== Enpp6, Glycerophosphocholine cholinephosphodiesterase ENPP6 in Rattus norvegicus ==

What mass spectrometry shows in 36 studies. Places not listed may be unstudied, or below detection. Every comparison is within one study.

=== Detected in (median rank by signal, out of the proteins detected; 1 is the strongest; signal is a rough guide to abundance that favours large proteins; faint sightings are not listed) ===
* trigeminal ganglion	#430 of 4800 (1 study)
* spinal cord	#490 of 5500 (4 studies, 260 to 2600)
* spinal dorsal horn	#320 of 1700 (1 study)
* nucleus accumbens	#820 of 5900 (2 studies, 730 to 910)
* oligodendrocyte precursor cells	#650 of 3400 (1 study)
* urine	#500 of 1900 (1 study)
* brain	#710 of 3300 (7 studies, 610 to 1400)
* kidney tubules	#1100 of 5900 (1 study)
* frontal cortex	#1200 of 5800 (2 studies, 1100 to 1200)
* hippocampus	#1000 of 4600 (8 studies, middle half 830 to 1200)
* lateral septum	#1400 of 3800 (1 study)
* glomerulus	#1800 of 6200 (1 study)
* medial prefrontal cortex	#1500 of 4500 (1 study)
* kidney	#1400 of 4000 (6 studies, 960 to 1700)
* neocortex	#1400 of 3300 (1 study)
* cochlea	#1200 of 2000 (1 study)
* cerebellar white matter	#1900 of 4900 (1 study)
* visual cortex	#1200 of 1900 (1 study)
* cerebral cortex	#1900 of 3900 (1 study)
* medial amygdala	#2200 of 4500 (1 study)

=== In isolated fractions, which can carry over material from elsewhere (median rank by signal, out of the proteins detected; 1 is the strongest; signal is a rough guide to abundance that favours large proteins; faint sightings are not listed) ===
* brain, synaptic vesicles	#640 of 3200 (1 study)
* frontal cortex, synaptosomes	#1000 of 6700 (1 study)

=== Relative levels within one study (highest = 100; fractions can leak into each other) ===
* brain 100, kidney 20, spleen 3
* kidney 100

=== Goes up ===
* primary oligodendrocyte precursor cells from neonatal rat cortex, differentiated in culture | 6 days of differentiation vs undifferentiated | 2.3x (n=2)

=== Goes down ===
* hippocampus of 8.5-month-old male rats | NHE6 knockout vs wild type | 2x (n=7)
* lung tissue of rats | 3 h after oleic acid vs before treatment | 2.4x (n=3)

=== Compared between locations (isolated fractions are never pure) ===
* Rattus norvegicus | brain vs liver | quantified only in brain (n=3)
* Rattus norvegicus | kidney vs lung | 3.7x higher (n=8, technical repeats)
* Rattus norvegicus | liver vs brain | quantified only in brain (n=8, technical repeats)
* Rattus norvegicus | testis vs kidney | quantified only in kidney (n=4)